== Igfbpl1 Insulin-like growth factor-binding protein-like 1 in Mus musculus ==

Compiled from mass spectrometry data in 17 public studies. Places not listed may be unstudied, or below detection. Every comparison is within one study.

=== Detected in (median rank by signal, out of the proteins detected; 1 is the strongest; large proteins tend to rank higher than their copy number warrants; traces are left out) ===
amniotic fluid; #200 of 530 (1 study)
embryonic cerebral cortex; #1900 of 6200 (2 studies, 1500 to 2200)
neocortex; #2200 of 5100 (1 study)
cerebrospinal fluid; #1800 of 2800 (1 study)
neuroblastoma tumor; #3500 of 8200 (2 studies, 2900 to 4200)
cortical neurons; #4200 of 7000 (2 studies, 3400 to 4900)
primary neurons; #5300 of 9200 (1 study)
MIN6 cells; #5600 of 8300 (1 study)

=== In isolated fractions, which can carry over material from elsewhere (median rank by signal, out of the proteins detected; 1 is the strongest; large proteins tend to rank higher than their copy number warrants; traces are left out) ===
cortical cultures, culture medium; #230 of 2500 (1 study)
primary neurons, culture medium; #110 of 450 (2 studies, 83 to 130)

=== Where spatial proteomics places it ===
endoplasmic reticulum (UniProt gives secreted); cortical neurons, primary neurons

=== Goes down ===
day 15 vs day 13 [amniotic fluid of mouse fetuses]: 2.2-fold (n=3)

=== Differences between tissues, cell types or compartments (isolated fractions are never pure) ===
cranial vs spinal motor neurons, both untreated at 0 h [Mus musculus]: 2.6-fold higher (n=2)
nucleus vs cytosol [mouse neural stem cells]: 1.5-fold higher (n=4)